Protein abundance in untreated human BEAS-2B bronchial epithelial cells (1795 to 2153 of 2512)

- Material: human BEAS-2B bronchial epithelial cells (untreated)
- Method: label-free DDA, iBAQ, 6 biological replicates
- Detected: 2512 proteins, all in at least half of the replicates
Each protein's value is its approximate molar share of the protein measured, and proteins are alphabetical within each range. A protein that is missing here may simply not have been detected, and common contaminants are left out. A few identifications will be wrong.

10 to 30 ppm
gene	protein_id
AAMP	Q13685
ABCF2	Q9UG63
ABI1	Q8IZP0
ACBD3	Q9H3P7
ACO1	P21399
ACSF2	Q96CM8
ADD3	Q9UEY8
ALDH16A1	Q8IZ83
ALDH2	P05091
ALDH3A1	P30838
ALDH6A1	Q02252
ANAPC7	Q9UJX3
AP1B1	Q10567
AP1M1	Q9BXS5
ARHGEF2	Q92974
ATAD3A	Q9NVI7
ATP6V1H	Q9UI12
AXL	P30530
BAZ1B	Q9UIG0
C12orf57	Q99622
C8orf33	Q9H7E9
CAD	P27708
CCDC22	O60826
CD2BP2	O95400
CLPTM1	O96005
COMMD9	Q9P000
COMT	P21964
CPSF2	Q9P2I0
CRTAP	O75718
CSTF1	Q05048
CSTF3	Q12996
CTPS1	P17812
CTSC	P53634
CWC27	Q6UX04
DAG1	Q14118
DCTN4	Q9UJW0
DCTPP1	Q9H773
DDX18	Q9NVP1
DDX47	Q9H0S4
DIS3	Q9Y2L1
DKC1	O60832
DOHH	Q9BU89
DPM1	O60762
DPP3	Q9NY33
DRG2	P55039
EBNA1BP2	Q99848
ECE1	P42892
EHD4	Q9H223
EIF2B3	Q9NR50
EIF5B	O60841
ELMO2/ELMO1	Q96JJ3
EMC1	Q8N766
FAM120A	Q9NZB2
FAR1	Q8WVX9
FTO	Q9C0B1
FXR2	P51116
GALE	Q14376
GATAD2B	Q8WXI9
GDA	Q9Y2T3
GGH	Q92820
GOLGA2	Q08379
GRIPAP1	Q4V328
GRSF1	Q12849
GSDME	O60443
GSK3B	P49841
GTF2B	Q00403
GTF2F1	P35269
GTF2I	P78347
GTPBP1	O00178
GTPBP4	Q9BZE4
HCFC1	P51610
HGS	O14964
HMGCL	P35914
HPCAL1/HPCA	P37235
HTRA2	O43464
HUWE1	Q7Z6Z7
IARS2	Q9NSE4
ICAM1	P05362
IFNGR1	P15260
IGBP1	P78318
IGF2R	P11717
IPO4	Q8TEX9
KIF15	Q9NS87
KIF1B	O60333
LBR	Q14739
LIMS1	P48059
LPP	Q93052
LRRC40	Q9H9A6
M0QYT0	M0QYT0
MAP7D1	Q3KQU3
MCTS1	Q9ULC4
METAP2	P50579
MFAP1	P55081
MKI67	P46013
MMAB	Q96EY8
MNAT1	P51948
MOB1A/MOB1B	Q9H8S9
MPI	P34949
MPST	P25325
MRPL49	Q13405
MTCH1	Q9NZJ7
MYCBP	Q99417
MYH14	Q7Z406
MYO6	Q9UM54
NAA15	Q9BXJ9
NCOA5	Q9HCD5
NFATC2IP	Q8NCF5
NFS1	Q9Y697
NIBAN2	Q96TA1
NIT1	Q86X76
NOMO2/NOMO3/NOMO1	Q5JPE7
NPLOC4	Q8TAT6
NUDCD1	Q96RS6
NUF2	Q9BZD4
NUFIP2	Q7Z417
NUP155	O75694
NUP35	Q8NFH5
NXF1	Q9UBU9
NXN	Q6DKJ4
PAF1	Q8N7H5
PALLD	Q8WX93
PCYOX1	Q9UHG3
PEG10	Q86TG7
PES1	O00541
PGAM5	Q96HS1
PGRMC1	O00264
PHF6	Q8IWS0
PITHD1	Q9GZP4
PITRM1	Q5JRX3
PLBD2	Q8NHP8
PLOD1	Q02809
PLOD3	O60568
PLRG1	O43660
PML	P29590
PMM2	O15305
PMPCA	Q10713
POLD3	Q15054
POLE4	Q9NR33
PPP1R18	Q6NYC8
PPP2CB	P62714
PPP2R1B	P30154
PPP5C	P53041
PRKCA/PRKCB	P17252
PRPF3	O43395
PRPF40A	O75400
PTGES2	Q9H7Z7
PTPN1	P18031
PTPN11	Q06124
QARS1	P47897
QPCTL	Q9NXS2
RAB35	Q15286
RAD21	O60216
RAD50	Q92878
RAP2B	P61225
RBM12	Q9NTZ6
RBM17	Q96I25
RECQL	P46063
RFC2	P35250
RFC5	P40937
RNF20	Q5VTR2
RRP1B	Q14684
RTF2	Q9BY42
SACM1L	Q9NTJ5
SAP30BP	Q9UHR5
SART3	Q15020
SCCPDH	Q8NBX0
SDF4	Q9BRK5
SDHAF2	Q9NX18
SDHB	P21912
SH3GLB1	Q9Y371
SLTM	Q9NWH9
SMARCD2	Q92925
SNAP29	O95721
SNRPB2	P08579
SNTB1	Q13884
SON	P18583
SPAG9	O60271
SRPRA	P08240
STAU1	O95793
STXBP2	Q15833
SUPT5H	O00267
TACSTD2	P09758
TATDN1	Q6P1N9
TBL1XR1	Q9BZK7
TCERG1	O14776
THOP1	P52888
TIA1	P31483
TIGAR	Q9NQ88
TM9SF3	Q9HD45
TMEM245	Q9H330
TPP1	O14773
TPRKB	Q9Y3C4
TRIP10	Q15642
TST	Q16762
TTLL12	Q14166
TXNDC9	O14530
TXNRD1	Q16881
TYMP	P19971
UAP1	Q16222
UBAP2	Q5T6F2
UBE2Z	Q9H832
UHRF1	Q96T88
UNC45A	Q9H3U1
UTP18	Q9Y5J1
VPS4B	O75351
XPO5	Q9HAV4
XRN2	Q9H0D6
ZPR1	O75312

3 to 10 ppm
gene	protein_id
AARSD1	Q9BTE6
ABI2	Q9NYB9
ACOX1	Q15067
ACSS2	Q9NR19
ACTL6A	O96019
ADAM9	Q13443
ADAR	P55265
ADH1B/ADH1A/ADH1C	P00325
ADPGK	Q9BRR6
ADSL	P30566
AGPAT1	Q99943
AKT1	P31749
AP2A2	O94973
AP3D1	O14617
APP	P05067
APPL1	Q9UKG1
ARFIP1	P53367
ATP6V0A1	Q93050
ATXN2L	Q8WWM7
BYSL	Q13895
C1orf50	Q9BV19
CAMK1	Q14012
CASP3	P42574
CHAF1B	Q13112
CIT	O14578
CMAS	Q8NFW8
CMTR1	Q8N1G2
COPG2	Q9UBF2
CRK	P46108
CSNK2A2	P19784
CSPG4	Q6UVK1
CTBP1	Q13363
CTNNBL1	Q8WYA6
DAP3	P51398
DAXX	Q9UER7
DDX42	Q86XP3
DNAJB12	Q9NXW2
DNMT1	P26358
DPF2	Q92785
ECPAS	Q5VYK3
EDC4	Q6P2E9
EDIL3	O43854
EEFSEC	P57772
ELAC2	Q9BQ52
EPHA2	P29317
ESYT2	A0FGR8
EXOC8	Q8IYI6
FIP1L1	Q6UN15
GET4	Q7L5D6
GINS4	Q9BRT9
GJA1	P17302
GMDS	O60547
GNAQ	P50148
HACD3	Q9P035
HMMR	O75330
HMOX1	P09601
HTATSF1	O43719
ITGA5	P08648
ITGB5	P18084
ITPK1	Q13572
IVD	P26440
KANK2	Q63ZY3
KIAA2013	Q8IYS2
KIF23	Q02241
KIF2A	O00139
KIF4A	O95239
KIFC1	Q9BW19
KLC1	Q07866
LARP1	Q6PKG0
LETM1	O95202
LRRFIP1	Q32MZ4
MAGED2	Q9UNF1
MAPK14	Q16539
MLF2	Q15773
MOGS	Q13724
MPHOSPH10	O00566
MRI1	Q9BV20
MRPS22	P82650
MRPS31	Q92665
MRRF	Q96E11
MSH6	P52701
NAE1	Q13564
NCAPD2	Q15021
NDC80	O14777
NUDT21	O43809
NUP107	P57740
NUP133	Q8WUM0
NUP160	Q12769
NUP43	Q8NFH3
OPA1	O60313
OPTN	Q96CV9
PAPOLA	P51003
PDE12	Q6L8Q7
PDLIM4	P50479
PDLIM7	Q9NR12
PDS5A	Q29RF7
PELP1	Q8IZL8
PIGK	Q92643
PPP1R13L	Q8WUF5
PPP2R5E	Q16537
PPP3CA	Q08209
PRPF6	O94906
PTBP3	O95758
RAB3GAP1	Q15042
RACGAP1	Q9H0H5
RANBP2	P49792
RANBP9	Q96S59
RBM10	P98175
RBM25	P49756
RELA	Q04206
REXO2	Q9Y3B8
RMDN1	Q96DB5
RNF114	Q9Y508
RNF40	O75150
RPAP3	Q9H6T3
RPRD1A	Q96P16
RRAS2	P62070
RRP9	O43818
SCAF4	O95104
SEC23IP	Q9Y6Y8
SF3B4	Q15427
SHC1/SHC2	P29353
SLC4A1AP	Q9BWU0
SMARCA4	P51532
STAG2	Q8N3U4
STAM	Q92783
STK24	Q9Y6E0
STRN3	Q13033
SUN1	O94901
TACC3	Q9Y6A5
TBL2	Q9Y4P3
TCOF1	Q13428
TM9SF2	Q99805
TOM1L1	O75674
TOR1AIP2	Q8NFQ8
TPP2	P29144
TPX2	Q9ULW0
TRIP13	Q15645
TSFM	P43897
U2SURP	O15042
UBA3	Q8TBC4
UGDH	O60701
UTRN	P46939
VRK1	Q99986
WBP11	Q9Y2W2
WDHD1	O75717
XRCC1	P18887
YME1L1	Q96TA2
ZFR	Q96KR1
ZNF185	O15231
ZW10	O43264